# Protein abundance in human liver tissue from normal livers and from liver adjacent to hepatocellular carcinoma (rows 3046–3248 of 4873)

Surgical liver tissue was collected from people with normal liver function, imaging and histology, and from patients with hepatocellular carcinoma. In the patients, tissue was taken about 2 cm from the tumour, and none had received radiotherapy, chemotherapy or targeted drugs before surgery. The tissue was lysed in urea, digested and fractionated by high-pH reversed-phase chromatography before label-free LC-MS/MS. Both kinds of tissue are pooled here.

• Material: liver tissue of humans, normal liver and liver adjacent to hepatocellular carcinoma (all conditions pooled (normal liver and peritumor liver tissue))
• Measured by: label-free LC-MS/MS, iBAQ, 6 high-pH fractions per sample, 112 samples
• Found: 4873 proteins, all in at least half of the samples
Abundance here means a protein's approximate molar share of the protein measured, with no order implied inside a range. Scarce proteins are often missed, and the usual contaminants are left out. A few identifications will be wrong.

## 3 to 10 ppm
gene	description
AAAS	Aladin
AARS2	Alanine--tRNA ligase, mitochondrial
ABRAXAS2	BRISC complex subunit Abraxas 2
ACIN1	Apoptotic chromatin condensation inducer in the nucleus
ACSL4	Long-chain-fatty-acid--CoA ligase 4
ACTR10	Actin-related protein 10
ADAR	Double-stranded RNA-specific adenosine deaminase
ADGRE5	Adhesion G protein-coupled receptor E5
ADH7	All-trans-retinol dehydrogenase [NAD(+)] ADH7
AEBP1	Adipocyte enhancer-binding protein 1
AGO1	Protein argonaute-1
AKT1	RAC-alpha serine/threonine-protein kinase
AKT2	RAC-beta serine/threonine-protein kinase
ALG12	Dol-P-Man:Man(7)GlcNAc(2)-PP-Dol alpha-1,6-mannosyltransferase
ALG3	Dol-P-Man:Man(5)GlcNAc(2)-PP-Dol alpha-1,3-mannosyltransferase
ARFGAP2	ADP-ribosylation factor GTPase-activating protein 2
ARFGEF2	Brefeldin A-inhibited guanine nucleotide-exchange protein 2
ARFIP1	Arfaptin-1
ARHGEF1	Rho guanine nucleotide exchange factor 1
ATAD3B	ATPase family AAA domain-containing protein 3B
ATP2B1	Plasma membrane calcium-transporting ATPase 1
ATP6V1F	V-type proton ATPase subunit F
BACC1	BPTF-associated chromatin complex component 1
BAIAP2	BAR/IMD domain-containing adapter protein 2
BCAT2	Branched-chain-amino-acid aminotransferase, mitochondrial
BCHE	Cholinesterase
CALCRL	Calcitonin gene-related peptide type 1 receptor
CASP3	Caspase-3
CAV2	Caveolin-2
CDV3	Protein CDV3 homolog
CHST13	Carbohydrate sulfotransferase 13
CKB	Creatine kinase B-type
CLIP2	CAP-Gly domain-containing linker protein 2
CLPTM1L	Lipid scramblase CLPTM1L
CNBP	CCHC-type zinc finger nucleic acid binding protein
COL6A6	Collagen alpha-6(VI) chain
COX11	Cytochrome c oxidase assembly protein COX11, mitochondrial
COX15	Heme A synthase COX15
CPN2	Carboxypeptidase N subunit 2
CREG1	Protein CREG1
CRK	Adapter molecule crk
CRKL	Crk-like protein
CTNNBL1	Beta-catenin-like protein 1
DCAF8	DDB1- and CUL4-associated factor 8
DDX46	Probable ATP-dependent RNA helicase DDX46
DGUOK	Deoxyguanosine kinase, mitochondrial
DHRSX	Polyprenol dehydrogenase
DIAPH2	Protein diaphanous homolog 2
DNAJC13	DnaJ homolog subfamily C member 13
DRG2	Developmentally-regulated GTP-binding protein 2
DTD1	D-aminoacyl-tRNA deacylase 1
ECE1	Endothelin-converting enzyme 1
EIF2A	Eukaryotic translation initiation factor 2A
EIF2B3	Translation initiation factor eIF2B subunit gamma
EIF3G	Eukaryotic translation initiation factor 3 subunit G
ELOVL1	Very long chain fatty acid elongase 1
ELP1	Elongator complex protein 1
ELP2	Elongator complex protein 2
EMC8	ER membrane protein complex subunit 8
EPM2A	Laforin
FAM210B	Protein FAM210B, mitochondrial
FAM8A1	Protein FAM8A1
FCSK	L-fucose kinase
GAR1	H/ACA ribonucleoprotein complex subunit 1
GFER	FAD-linked sulfhydryl oxidase ALR
GID8	Glucose-induced degradation protein 8 homolog
GLTP	Glycolipid transfer protein
GLUD2	Glutamate dehydrogenase 2, mitochondrial
GPD2	Glycerol-3-phosphate dehydrogenase, mitochondrial
GRIPAP1	GRIP1-associated protein 1
HERC1	Probable E3 ubiquitin-protein ligase HERC1
HEXIM1	Protein HEXIM1
HIKESHI	Protein Hikeshi
HLA-DMB	HLA class II histocompatibility antigen, DM beta chain
HLA-DPB1	HLA class II histocompatibility antigen, DP beta 1 chain
HNF4A	Hepatocyte nuclear factor 4-alpha
HUWE1	E3 ubiquitin-protein ligase HUWE1
IFIT1	Antiviral innate immune response effector IFIT1
IGLV3-19	Immunoglobulin lambda variable 3-19
IRGQ	Immunity-related GTPase family Q protein
ISYNA1	Inositol-3-phosphate synthase 1
ITGAM	Integrin alpha-M
ITGB5	Integrin beta-5
KIAA2013	Uncharacterized protein KIAA2013
KIF13B	Kinesin-like protein KIF13B
KLKB1	Plasma kallikrein
KPNA6	Importin subunit alpha-7
KYAT3	Kynurenine--oxoglutarate transaminase 3
L3HYPDH	Trans-3-hydroxy-L-proline dehydratase
LEMD2	LEM domain-containing protein 2
LRRC40	Leucine-rich repeat-containing protein 40
LTBP1	Latent-transforming growth factor beta-binding protein 1
MACF1	Microtubule-actin cross-linking factor 1, isoforms 1/2/3/4/5
MAN2B1	Lysosomal alpha-mannosidase
MAPK9	Mitogen-activated protein kinase 9
MCUR1	Mitochondrial calcium uniporter regulator 1
MFN1	Mitofusin-1
MIOS	GATOR2 complex protein MIOS
MIPEP	Mitochondrial intermediate peptidase
MMRN2	Multimerin-2
MOB4	MOB-like protein phocein
MRPL39	Large ribosomal subunit protein mL39
MRPL48	Large ribosomal subunit protein mL48
MRPS30	Large ribosomal subunit protein mL65
MTFP1	Mitochondrial fission process protein 1
MTREX	Exosome RNA helicase MTR4
NACA	Nascent polypeptide-associated complex subunit alpha, muscle-specific form
NADSYN1	Glutamine-dependent NAD(+) synthetase
NASP	Nuclear autoantigenic sperm protein
NFS1	Cysteine desulfurase
NMRAL1	NmrA-like family domain-containing protein 1
NOP10	H/ACA ribonucleoprotein complex subunit 3
NPEPL1	Probable aminopeptidase NPEPL1
NTMT1	N-terminal Xaa-Pro-Lys N-methyltransferase 1
NUDT3	Diphosphoinositol polyphosphate phosphohydrolase 1
NUP107	Nuclear pore complex protein Nup107
NUP58	Nucleoporin p58/p45
NUP85	Nuclear pore complex protein Nup85
OCLN	Occludin
OLFML3	Olfactomedin-like protein 3
OSGEP	tRNA N6-adenosine threonylcarbamoyltransferase
OXCT1	Succinyl-CoA:3-ketoacid coenzyme A transferase 1, mitochondrial
PEX12	Peroxisome assembly protein 12
PFAS	Phosphoribosylformylglycinamidine synthase
PGLYRP2	N-acetylmuramoyl-L-alanine amidase
PPM1F	Protein phosphatase 1F
PPP2CB	Serine/threonine-protein phosphatase 2A catalytic subunit beta isoform
PRNP	Major prion protein
PROC	Vitamin K-dependent protein C
PSIP1	PC4 and SFRS1-interacting protein
PTCD3	Small ribosomal subunit protein mS39
QKI	KH domain-containing RNA-binding protein QKI
RAB24	Ras-related protein Rab-24
RAB3GAP2	Rab3 GTPase-activating protein non-catalytic subunit
RAE1	mRNA export factor RAE1
RANGAP1	Ran GTPase-activating protein 1
REEP3	Receptor expression-enhancing protein 3
RHAG	Ammonium transporter Rh type A
RHEB	GTP-binding protein Rheb
RIGI	Antiviral innate immune response receptor RIG-I
RNF14	E3 ubiquitin-protein ligase RNF14
RNF213	E3 ubiquitin-protein ligase RNF213
RPS4Y1	Small ribosomal subunit protein eS4, Y isoform 1
RWDD1	RWD domain-containing protein 1
SAE1	SUMO-activating enzyme subunit 1
SARNP	SAP domain-containing ribonucleoprotein
SCD	Stearoyl-CoA desaturase
SCPEP1	Retinoid-inducible serine carboxypeptidase
SCRIB	Protein scribble homolog
SERPINA11	Serpin A11
SETD7	Histone-lysine N-methyltransferase SETD7
SF3B6	Splicing factor 3B subunit 6
SIRT2	NAD-dependent protein deacetylase sirtuin-2
SKIC3	Superkiller complex protein 3
SLC17A5	Sialin
SLC27A4	Long-chain fatty acid transport protein 4
SLC39A5	Zinc transporter ZIP5
SLC44A1	Choline transporter-like protein 1
SLC7A2	Cationic amino acid transporter 2
SMARCC2	SWI/SNF complex subunit SMARCC2
SNX18	Sorting nexin-18
SPAG9	C-Jun-amino-terminal kinase-interacting protein 4
SPATA20	Spermatogenesis-associated protein 20
SPON1	Spondin-1
SPP2	Secreted phosphoprotein 24
SRSF5	Serine/arginine-rich splicing factor 5
SRSF9	Serine/arginine-rich splicing factor 9
SSH3	Protein phosphatase Slingshot homolog 3
STARD5	StAR-related lipid transfer protein 5
STK24	Serine/threonine-protein kinase 24
SUN1	SUN domain-containing protein 1
SUPV3L1	ATP-dependent RNA helicase SUPV3L1, mitochondrial
TATDN1	Deoxyribonuclease TATDN1
TBC1D9B	TBC1 domain family member 9B
TCEA1	Transcription elongation factor A protein 1
TCEA3	Transcription elongation factor A protein 3
TEX264	Testis-expressed protein 264
TFB2M	Dimethyladenosine transferase 2, mitochondrial
TIMM29	Mitochondrial import inner membrane translocase subunit Tim29
TMEM222	Transmembrane protein 222
TMEM238	Transmembrane protein 238
TMEM41A	Transmembrane protein 41A
TMEM50A	Transmembrane protein 50A
TMEM63A	Mechanosensitive cation channel TMEM63A
TMTC3	Protein O-mannosyl-transferase TMTC3
TNPO3	Transportin-3
TNS3	Tensin-3
TOR1B	Torsin-1B
TRAPPC1	Trafficking protein particle complex subunit 1
TRMT11	tRNA (guanine(10)-N(2))-methyltransferase TRMT11
TSPAN14	Tetraspanin-14
TTPAL	Alpha-tocopherol transfer protein-like
UBE4A	Ubiquitin conjugation factor E4 A
UBR4	E3 ubiquitin-protein ligase UBR4
UROD	Uroporphyrinogen decarboxylase
USP15	Ubiquitin carboxyl-terminal hydrolase 15
USP47	Ubiquitin carboxyl-terminal hydrolase 47
VPS35L	VPS35 endosomal protein-sorting factor-like
WDR5	WD repeat-containing protein 5
WNK1	Serine/threonine-protein kinase WNK1
XPNPEP2	Xaa-Pro aminopeptidase 2
YIPF3	Protein YIPF3
ZW10	Centromere/kinetochore protein zw10 homolog